serine--tRNA ligase (sars1), Xenopus tropicalis

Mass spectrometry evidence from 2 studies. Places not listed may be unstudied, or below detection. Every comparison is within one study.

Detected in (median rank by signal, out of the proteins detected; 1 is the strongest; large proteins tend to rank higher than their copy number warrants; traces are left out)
- toe tip with claw; rank 350 of 2100 (1 study)
- toe tip; rank 500 of 2300 (1 study)
- back skin; rank 560 of 2100 (1 study)

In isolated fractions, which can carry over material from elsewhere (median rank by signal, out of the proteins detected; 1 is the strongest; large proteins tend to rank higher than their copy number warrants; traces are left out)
- skin, stratum corneum; rank 270 of 1200 (1 study)

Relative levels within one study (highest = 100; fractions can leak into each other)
- toe tip with claw 100, toe tip 50, back skin 40